## SH3BP5L, SH3 domain-binding protein 5-like in Homo sapiens [Q7L8J4]

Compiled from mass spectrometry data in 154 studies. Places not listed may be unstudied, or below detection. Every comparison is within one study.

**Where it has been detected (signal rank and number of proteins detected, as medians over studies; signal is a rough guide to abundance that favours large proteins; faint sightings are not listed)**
iPSC-derived midbrain progenitor cells: #1700 of 6700 (1 study)
left atrium: #1700 of 5300 (1 study)
right atrium: #1800 of 5300 (1 study)
SK-MEL-147 cells: #2300 of 8000 (1 study)
hematopoietic stem cells: #1800 of 3500 (1 study)
skeletal muscle: #2200 of 5100 (1 study)
bronchial epithelial cells (Homo sapiens with Severe acute respiratory syndrome-related coronavirus): #2200 of 5400 (1 study)
RKO cells: #2600 of 7100 (4 studies, 2100 to 3700)
kidney tubular epithelial cells: #3000 of 9200 (1 study)
MD55A3 cells: #2700 of 7700 (1 study)
bronchial epithelial cells: #2300 of 5500 (1 study)
bronchial epithelial cells (Homo sapiens with Severe acute respiratory syndrome coronavirus 2): #2300 of 5400 (1 study)
OECM-1 cells: #2700 of 6700 (1 study)
left ventricle: #2600 of 5600 (2 studies, 1800 to 3300)
imBMEP-A cells: #2100 of 3500 (1 study)
PC-3 cells: #3100 of 6900 (5 studies, 2700 to 4700)
induced neurons: #3300 of 7800 (2 studies, 2500 to 4100)
iPSC-derived neurons: #3400 of 7400 (2 studies, 1600 to 5300)
skin fibroblasts: #2700 of 4500 (3 studies, 1800 to 3900)
iPSC-derived retinal pigment epithelium: #3500 of 7600 (1 study)
mammary xenograft tumor (Homo sapiens with Mus musculus): #3700 of 8100 (1 study)
cancer cell lines: #3500 of 7300 (1 study)
Hep3B2.1-7 cells: #3400 of 6600 (1 study)
NB1 cells: #3800 of 8300 (2 studies, 2900 to 4700)
cerebral organoids: #3600 of 7500 (3 studies, 3500 to 5200)
Merkel cell carcinoma xenograft tumor (Homo sapiens with Mus musculus): #4400 of 11000 (1 study)
NCI-H1975 cells: #3800 of 7900 (1 study)
22Rv1 cells: #3800 of 7300 (1 study)
skin-derived mast cells: #2800 of 4100 (1 study)
A549-ACE2 cells (Homo sapiens with Severe acute respiratory syndrome coronavirus 2): #3500 of 6300 (1 study)
iPSC-derived astrocytes (Homo sapiens with JC polyomavirus): #3800 of 7600 (1 study)
prefrontal cortex: #4100 of 8500 (1 study)
SNU-423 cells: #3700 of 6600 (1 study)
foreskin fibroblasts: #3900 of 7200 (1 study)
Huh7 cells: #4600 of 10000 (2 studies, 3300 to 6000)
cultured breast cell line: #3800 of 6900 (1 study)
DAOY cells: #3800 of 7000 (1 study)
OCI-AML2 cells: #3600 of 6100 (1 study)
A549-ACE2 cells: #3700 of 6300 (1 study)
BLM cells: #4100 of 7700 (1 study)
A-498 cells: #4100 of 7400 (1 study)
A549 cells: #4500 of 8600 (2 studies, 4000 to 5100)
MM.1S cells: #4100 of 6900 (4 studies, 4100 to 4700)
mesenchymal stem cells: #4300 of 7500 (1 study)
IMR-90 cells: #4300 of 7500 (1 study)
K029A cells: #3900 of 6300 (1 study)
EOL-1 cells: #3800 of 5900 (1 study)
ARPE-19 cells: #4600 of 8300 (1 study)
pancreatic cancer cells: #4000 of 6300 (1 study)
MDA-MB-231 cells: #4200 of 7000 (6 studies, 3800 to 5400)
THP-1 cells: #4000 of 6100 (1 study)
1BR3-hTERT cells: #4400 of 7400 (1 study)
HepG2 cells: #4700 of 8200 (1 study)
peripheral blood mononuclear cells: #4200 of 6600 (1 study)
LM2 cells: #4300 of 7100 (1 study)
embryoid bodies: #4400 of 7200 (1 study)
A375 cells: #4600 of 7900 (2 studies, 3100 to 6100)
retinal pigment epithelium: #4400 of 7100 (1 study)
luminal progenitor cells: #4000 of 5800 (1 study)
HaCaT cells (Homo sapiens with Human alphaherpesvirus 1): #3900 of 5800 (1 study)
cancer-associated fibroblasts: #4100 of 6400 (1 study)
OVCAR-8 cells: #4200 of 6600 (1 study)
hTERT RPE-1 cells: #4600 of 7800 (2 studies)
OCI-AML5 cells: #4000 of 5900 (1 study)
MV4-11 cells: #4500 of 7400 (1 study)
HCT116 cells: #5000 of 9100 (2 studies, 4000 to 6100)
HT-1080 cells: #4900 of 8500 (2 studies, 4800 to 5000)
Ewing sarcoma cells: #4600 of 7300 (1 study)
renal proximal tubular epithelial cells: #4700 of 7500 (1 study)
renal proximal tubular epithelial cells (Homo sapiens with BK polyomavirus): #4700 of 7500 (1 study)
SKM-1 cells: #4200 of 6000 (1 study)
LPS141 cells: #4900 of 8200 (1 study)
A549 cells (Homo sapiens with Influenza A virus): #5100 of 8800 (2 studies, 4300 to 5900)
iPSC-derived neural cells: #5000 of 8300 (1 study)
HaCaT cells: #5000 of 8400 (3 studies, 4000 to 6100)
cardiac organoids: #4500 of 6600 (1 study)
SH-SY5Y cells: #4900 of 8000 (6 studies, 3800 to 6600)
HFFF-TERT fibroblasts (Homo sapiens with Human betaherpesvirus 5): #4900 of 7800 (1 study)
induced pluripotent stem cells: #4900 of 8000 (4 studies, 4500 to 6100)
colon organoids: #4600 of 6800 (1 study)
U2OS cells: #4500 of 6400 (1 study)
urothelial cells: #4900 of 7500 (1 study)
fibroblasts: #4800 of 7300 (1 study)
iPSC-derived microglia: #4500 of 6500 (1 study)
embryonic stem cells: #5300 of 9000 (1 study)
NCI-H929 cells: #5200 of 8500 (1 study)
NCI-H2030 cells: #5000 of 7900 (1 study)
urothelial cells (Homo sapiens with BK polyomavirus): #4900 of 7500 (1 study)
K562 cells: #4800 of 7200 (8 studies, middle half 4200 to 4900)
Jurkat cells: #4900 of 7500 (1 study)
fibroblasts (Homo sapiens with Murine respirovirus): #4900 of 7300 (1 study)
Caco-2 cells: #4900 of 7400 (1 study)
1321N1 cells: #6000 of 11000 (1 study)
SK-MEL-2 cells: #5200 of 8000 (1 study)
Caco-2 cells (Homo sapiens with Severe acute respiratory syndrome coronavirus 2): #5000 of 7400 (1 study)
A431 cells: #5200 of 7900 (1 study)
TT cells: #5300 of 8100 (1 study)
Calu-3 cells (Homo sapiens with Severe acute respiratory syndrome coronavirus 2): #5100 of 7400 (2 studies, 4900 to 5200)
SW620 cells: #5000 of 7200 (1 study)
HAP1 cells: #5500 of 8300 (2 studies, 4800 to 6200)
valve interstitial cells: #5200 of 7600 (1 study)
NALM-6 cells: #5400 of 8100 (1 study)
lentoid bodies: #5700 of 8700 (1 study)
MDA-MB-468 cells: #6300 of 11000 (1 study)
BT-20 cells: #5500 of 8100 (1 study)
JJN-3 cells: #5600 of 8400 (1 study)
HEK293 cells: #6500 of 11000 (1 study)
PANC-1 cells: #6000 of 8600 (1 study)
SK-MEL-28 cells: #7400 of 11000 (1 study)

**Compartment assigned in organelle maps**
cytosol: NCI-H1568 cells, NCI-H2009 cells, U2OS cells, SGBS adipocytes, iNeurons
cytosol, including cytoskeleton: NCI-H322 cells, U251 cells

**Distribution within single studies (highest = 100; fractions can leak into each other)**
autonomic ganglia cancer cell lines 100, kidney cancer cell lines 58, haematopoietic and lymphoid cancer cell lines 49, prostate cancer cell lines 45, down to thyroid cancer cells 21
MDA-MB-157 cells 100, BT-20 cells 95, HCC1143 cells 91, HCC38 cells 82, down to MCF7 cells 54
RKO cells 100, induced pluripotent stem cells 39, HT-29 cells 26
MHH-CALL-3 cells 100, COG-LL-402h cells 93, Kasumi-2 cells 90, COG-LL-319h cells 80, down to CCRF-HSB-2 cells 26
SK-MEL-147 cells 100, NCI-H1975 cells 41, BLM cells 32, K562 cells 24, down to MCF7 cells 16

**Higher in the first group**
22Rv1 prostate cancer cells vs benign RWPE-1 cells, both in MEM [human 22Rv1 prostate cancer cells vs human RWPE-1 benign prostate epithelial cells]: 1.6× (n=3)
EBV infection (4 days) vs uninfected [primary B cells isolated from human peripheral blood and cultured]: 1.4× (n=3)
EBV infection (7 days) vs uninfected [primary B cells isolated from human peripheral blood and cultured]: 1.7× (n=3)
EBV infection (14 days) vs uninfected [primary B cells isolated from human peripheral blood and cultured]: 1.7× (n=3)
EBV infection (28 days) vs uninfected [primary B cells isolated from human peripheral blood and cultured]: 2× (n=3)
SARS-CoV-2 infection (24 h) vs mock [human Calu-3 cells]: 1.4× (n=3)
orthochromatic stage vs polychromatophilic stage [FACS-sorted erythroid cells from in vitro differentiation of human CD34+ hematopoietic stem and progenitor cells]: 1.6× (n=4)
gefitinib-resistant HCC827/GR vs parental HCC827 [human HCC827 lung adenocarcinoma cells]: 1.9× (n=3)
elesclomol with CuCl2 vs vehicle (DMSO) [human HT-1080 fibrosarcoma cells]: 1.4× (n=3)
day 7 vs day 0 of differentiation [human imBMEP-A immortalized bone marrow erythroid progenitor cells]: 2.8× (n=8)
day 6 vs day 0 of neuronal differentiation [H9 human embryonic stem cells differentiating into induced neurons by NGN2 induction]: 1.5× (n=2)
day 8 vs day 0 of neuronal differentiation [H9 human embryonic stem cells differentiating into induced neurons by NGN2 induction]: 1.7× (n=2)
day 10 vs day 0 of neuronal differentiation [H9 human embryonic stem cells differentiating into induced neurons by NGN2 induction]: 2.1× (n=2)
day 12 vs day 0 of neuronal differentiation [H9 human embryonic stem cells differentiating into induced neurons by NGN2 induction]: 2.1× (n=2)
day 7 of neuronal induction vs undifferentiated iPSCs [human iPSC-derived cells carrying doxycycline-inducible NGN2, cultured feeder-free]: 3.4× (n=3)
day 14 of neuronal induction vs undifferentiated iPSCs [human iPSC-derived cells carrying doxycycline-inducible NGN2, cultured feeder-free]: 2.7× (n=3)
passage 0 vs day 17 of differentiation [human induced pluripotent stem cells differentiated into keratinocytes in culture]: 1.7× (n=5)
day 7 of neuronal differentiation vs undifferentiated iPSCs [human KOLF2.1J iPSCs differentiated into neurons in culture]: 1.8× (n=5)
day 10 of neuronal differentiation vs undifferentiated iPSCs [human KOLF2.1J iPSCs differentiated into neurons in culture]: 3.6× (n=5)
day 14 of neuronal differentiation vs undifferentiated iPSCs [human KOLF2.1J iPSCs differentiated into neurons in culture]: 3.6× (n=5)
day 21 of neuronal differentiation vs undifferentiated iPSCs [human KOLF2.1J iPSCs differentiated into neurons in culture]: 4× (n=5)
day 28 of neuronal differentiation vs undifferentiated iPSCs [human KOLF2.1J iPSCs differentiated into neurons in culture]: 3.3× (n=5)
TGF-β1 (10 days) vs untreated [human MCF10A cells]: 1.7× (n=2)
palbociclib (7 days) vs DMSO, in serum-containing medium [human MDA-MB-231 breast cancer cells]: 1.4× (n=2)
palbociclib (7 days) vs DMSO, serum-free medium for the last 24 h [human MDA-MB-231 breast cancer cells]: 1.4× (n=3)
JPH203 plus MK-2206 vs JPH203 alone [human MIA PaCa-2 pancreatic cancer cells]: 1.6× (n=3)
ALKAL2 with lorlatinib vs ALKAL2 alone, 24 h [human NB1 neuroblastoma cells]: 1.3× (n=2)
sotorasib (3 days) vs DMSO [human pancreatic ductal adenocarcinoma cells]: 2.9× (n=3)
JWJ-01-306 (3 days) vs DMSO [human pancreatic ductal adenocarcinoma cells]: 3.4× (n=3)
day 59 duct-like organoids vs day 13 pancreatic progenitors [pancreatic cells differentiated in vitro from human embryonic stem cell line HUES8]: 1.3× (n=3)
PC3 prostate cancer cells vs benign RWPE-1 cells, both in MEM [human PC3 prostate cancer cells vs human RWPE-1 benign prostate epithelial cells]: 3.2× (n=3)
day 3 vs day 0 of neuronal induction, 2D culture [human ReNcell neural stem cells differentiated into neurons]: 1.5× (n=2)
day 8 vs day 0 of neuronal induction, 2D culture [human ReNcell neural stem cells differentiated into neurons]: 1.7× (n=2)
day 18 vs day 0 of neuronal induction, 2D culture [human ReNcell neural stem cells differentiated into neurons]: 1.6× (n=2)
day 8 vs day 0 of neuronal induction, 3D culture [human ReNcell neural stem cells differentiated into neurons]: 1.5× (n=2)
day 18 vs day 0 of neuronal induction, 3D culture [human ReNcell neural stem cells differentiated into neurons]: 1.5× (n=2)
12 h after enzymatic dissociation vs undissociated monolayer [human induced pluripotent stem cell-derived retinal pigment epithelium monolayers]: 1.4× (n=3)
palbociclib alone (enlarged) vs palbociclib plus Torin1 for 6 days [human RPE1 cells arrested in G1 with palbociclib]: 1.5× (n=3)
differentiated vs undifferentiated, wild type [human SH-SY5Y neuroblastoma cells]: 1.8× (n=3)
EZH2 inhibitor vs DMSO [human SU-DHL-6 diffuse large B cell lymphoma cells]: 2.4× (n=4)
2% DMSO vs N2B27 medium without DMSO [human naive pluripotent stem cells differentiated in 2D culture toward trophectoderm]: 2.2×
temozolomide for 6 days vs untreated [human U251 glioblastoma cells under continuous temozolomide treatment]: 1.6× (n=5)

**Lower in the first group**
CR-1-31-B (10 nM, 36 h) vs DMSO [human A375 melanoma cells]: 1.8× (n=4)
conversion into adipocyte-like cells vs non-converted fibroblasts [normal human dermal fibroblasts cultured in vitro]: quantified only in Fibroblasts (n=6)
acetaminophen plus interleukin-6 vs interleukin-6 alone [human HepG2 hepatoma cells]: 4.5× (n=3)
diclofenac plus interleukin-6 vs interleukin-6 alone [human HepG2 hepatoma cells]: 3.4× (n=3)
acetaminophen vs DMSO vehicle [human HepG2 hepatoma cells]: 3.4× (n=3)
diclofenac vs DMSO vehicle [human HepG2 hepatoma cells]: 4.1× (n=3)
MG132 (from 2 h after infection) vs no MG132, in vaccinia virus infection at 12 h [human HFFF-TERT fibroblasts]: 1.4× (n=3)
MVA infection with cytosine arabinoside (18 h) vs mock-infected [human HFFF-TERT telomerase-immortalised foreskin fibroblasts]: 1.4× (n=2)
RSL3 vs vehicle (DMSO) [human HT-1080 fibrosarcoma cells]: 1.4× (n=3)
HSV-1 (MOI 0.1, 5 days) vs mock infection [human iPSC-derived (KOLF2.1J) neurons differentiated for 21 days]: 1.5× (n=3)
radioresistant vs parental (radiosensitive) [human MDA-MB-231 triple-negative breast cancer cells]: quantified only in parental (n=3)
JPH203 vs untreated [human MIA PaCa-2 pancreatic cancer cells]: 1.6× (n=3)
vemurafenib-resistant vs vemurafenib-sensitive parental cells [human RKO colon carcinoma cells]: 1.8× (n=7)
10 µM TBBPA vs DMSO (8 days) [in vitro differentiated human SGBS adipocytes]: 1.9× (n=4)
10 µM TBBPS vs DMSO (8 days) [in vitro differentiated human SGBS adipocytes]: 1.8× (n=4)
10 µM TCBPS vs DMSO (8 days) [in vitro differentiated human SGBS adipocytes]: 1.6× (n=4)
heterozygous USP7 knockout vs wild type, differentiated [human SH-SY5Y neuroblastoma cells]: 2.3× (n=3)
SW620 vs SW480 cells [human SW620 colorectal adenocarcinoma cells vs human SW480 colorectal adenocarcinoma cells]: 1.4× (n=3)
MVA infection (12 h) vs mock-infected (12 h) [PMA-differentiated human THP-1 macrophages]: 1.5× (n=2)
MVA infection with cytosine arabinoside (12 h) vs mock-infected (12 h) [PMA-differentiated human THP-1 macrophages]: 1.5× (n=2)

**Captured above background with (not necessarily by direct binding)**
mycBirA*-Rab25 vs mycBirA* alone [streptavidin pull-downs from human A2780 ovarian cancer cells expressing mycBirA*]: 7.7× (n=4)

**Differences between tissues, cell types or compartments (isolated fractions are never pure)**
nucleus vs cytosol, resting cells [Homo sapiens CD4+ T cells]: 2× lower (n=3)
membrane/organelle fraction vs cytosol, resting cells [Homo sapiens CD4+ T cells]: 1.6× lower (n=3)
fibroblasts vs iPSCs [Homo sapiens]: 1.5× higher (n=3)
foreskin fibroblasts vs H9 embryonic stem cells [Homo sapiens]: 1.6× higher (n=3)
RKO cells vs iPSCs [Homo sapiens]: 2.6× higher (n=3)

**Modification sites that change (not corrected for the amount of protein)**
S30 phosphorylation (Q7L8J4): 30 min anti-IgM stimulation vs unstimulated, both with DMSO solvent [human BL-2 Burkitt lymphoma cells]: 1.4× higher (n=2)
S30 phosphorylation (Q7L8J4): 10% serum (10 min) vs untreated [human BT-474 cells]: 1.6× higher (n=4)
S30 phosphorylation (Q7L8J4): 10% serum (10 min) vs untreated [human cardiac myocytes (HCM) in culture]: 1.9× higher (n=4)
S30 phosphorylation (Q7L8J4): 10% serum (10 min) vs untreated [human DLD-1 cells]: 3.2× higher (n=4)
S30 phosphorylation (Q7L8J4): orthochromatic stage vs polychromatophilic stage [FACS-sorted erythroid cells from in vitro differentiation of human CD34+ hematopoietic stem and progenitor cells]: 2.3× higher (n=4)
S30 phosphorylation (Q7L8J4): 10% serum (10 min) vs untreated [human HaCaT cells]: 1.6× higher (n=4)
S30 phosphorylation (Q7L8J4): USP7 inhibitor (4 h) vs untreated [human retinal pigment epithelial cells]: 1.6× lower (n=2)
S30 phosphorylation (Q7L8J4): okadaic acid vs untreated [human retinal pigment epithelial cells]: 1.9× lower (n=3)
S30 phosphorylation (Q7L8J4): 8 days vs 0 min of differentiation [human pluripotent stem cells differentiating into cerebral organoids]: 1.5× higher (n=4)
S30 phosphorylation (Q7L8J4): MRTX1257 (72 h) vs DMSO [human SW837 colorectal cancer cells]: 1.3× higher (n=4)
S30 phosphorylation (Q7L8J4): lipid-tethered Siglec-9 glycopolypeptide vs vehicle, both with LPS for 5 min [CMAS knockout THP-1 macrophages stimulated with LPS]: 1.6× higher (n=3)
S343 phosphorylation (Q7L8J4): vvDD-IL2 vaccinia virus infection vs mock [human PANC-1 pancreatic carcinoma cells]: 1.6× higher (n=4)
S343 phosphorylation (Q7L8J4): differentiated adipocytes (solvent) vs preadipocytes [differentiated human SGBS adipocytes at day 12 vs human SGBS preadipocytes]: 1.6× lower (n=4)
S350 phosphorylation (Q7L8J4): MRTX1257 (72 h) vs DMSO [human NCI-H358 lung cancer cells]: 1.5× higher (n=4)
S350 phosphorylation (Q7L8J4): cisplatin for 24 h vs untreated, V5-CT45 cells [human OVCAR5 ovarian cancer cells]: quantified only in CT45 untreated (n=4)
S350 phosphorylation (Q7L8J4): DYRK1A(WT)-SFB overexpression vs parental [human RPE-1 retinal pigment epithelial cells]: 1.6× lower (n=4)
S350 phosphorylation (Q7L8J4): kinase-dead DYRK1A(K188R)-SFB vs wild-type DYRK1A-SFB overexpression [human RPE-1 retinal pigment epithelial cells]: 2.3× higher (n=4)
S350 phosphorylation (Q7L8J4): 2 µM rosiglitazone vs solvent control [differentiated human SGBS adipocytes at day 12]: 3.6× lower (n=4)
S350 phosphorylation (Q7L8J4): differentiated adipocytes (solvent) vs preadipocytes [differentiated human SGBS adipocytes at day 12 vs human SGBS preadipocytes]: 5× higher (n=4)
S350 phosphorylation (Q7L8J4): SCF (30 min) vs untreated [human skin-derived mast cells cultured from skin]: 2.1× lower (n=3)
S350 phosphorylation (Q7L8J4): SCF (30 min) vs untreated [human skin-derived mast cells cultured from foreskin tissue]: 2.1× lower (n=3)
S350 phosphorylation (Q7L8J4): MRTX1257 (72 h) vs DMSO [human SW837 colorectal cancer cells]: 1.4× lower (n=4)
S362 phosphorylation (Q7L8J4): CRP-XL (10 µg/ml, 5 min) vs resting [washed blood platelets from healthy adult volunteers]: 1.4× lower (n=5)
S362 phosphorylation (Q7L8J4): MRTX1257 (72 h) vs DMSO [human NCI-H358 lung cancer cells]: 1.4× higher (n=4)
S362 phosphorylation (Q7L8J4): cisplatin for 24 h vs untreated, V5 control cells [human OVCAR5 ovarian cancer cells]: 2× lower (n=4)
S362 phosphorylation (Q7L8J4): cisplatin for 24 h vs untreated, V5-CT45 cells [human OVCAR5 ovarian cancer cells]: 2.3× lower (n=4)
S362 phosphorylation (Q7L8J4): DYRK1A(WT)-SFB overexpression vs parental [human RPE-1 retinal pigment epithelial cells]: 1.5× lower (n=4)
S362 phosphorylation (Q7L8J4): kinase-dead DYRK1A(K188R)-SFB vs wild-type DYRK1A-SFB overexpression [human RPE-1 retinal pigment epithelial cells]: 1.6× higher (n=4)
S362 phosphorylation (Q7L8J4): 8 days vs 0 min of differentiation [human pluripotent stem cells differentiating into cerebral organoids]: 1.6× higher (n=4)
S378 phosphorylation (Q7L8J4): 4 days vs 0 min of differentiation [human pluripotent stem cells differentiating into cerebral organoids]: 1.6× higher (n=4)
S378 phosphorylation (Q7L8J4): 8 days vs 0 min of differentiation [human pluripotent stem cells differentiating into cerebral organoids]: 2.1× higher (n=4)
S49 phosphorylation (Q7L8J4): 2 µM rosiglitazone vs solvent control [differentiated human SGBS adipocytes at day 12]: 3.2× higher (n=4)
S49 phosphorylation (Q7L8J4): differentiated adipocytes (solvent) vs preadipocytes [differentiated human SGBS adipocytes at day 12 vs human SGBS preadipocytes]: 3.3× lower (n=4)
T13 phosphorylation (Q7L8J4): 10% serum (10 min) vs untreated [human BT-474 cells]: 3.6× lower (n=4)
T13 phosphorylation (Q7L8J4): 10% serum (10 min) vs untreated [human cardiac myocytes (HCM) in culture]: 20× lower (n=4)
T13 phosphorylation (Q7L8J4): 10% serum (10 min) vs untreated [human HaCaT cells]: 9.5× lower (n=4)
T13 phosphorylation (Q7L8J4): 10% serum (10 min) vs untreated [human ML-1 cells]: 4.6× lower (n=4)
T13 phosphorylation (Q7L8J4): differentiated adipocytes (solvent) vs preadipocytes [differentiated human SGBS adipocytes at day 12 vs human SGBS preadipocytes]: 2.9× lower (n=4)